== Inositol-tetrakisphosphate 1-kinase 6 (ITPK6), Oryza sativa [Q0J0B2] ==

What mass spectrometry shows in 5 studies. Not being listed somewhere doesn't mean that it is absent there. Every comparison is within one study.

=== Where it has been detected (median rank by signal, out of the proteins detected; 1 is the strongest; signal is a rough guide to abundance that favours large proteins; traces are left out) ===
seed; rank 1200 of 6000 (1 study)
leaf (Oryza sativa with Magnaporthe oryzae); rank 1400 of 2300 (1 study)
leaf; rank 3000 of 7500 (5 studies, 840 to 6300)

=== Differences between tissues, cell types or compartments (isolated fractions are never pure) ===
seed vs leaf, in Oryza sativa: 3.1x higher (n=3)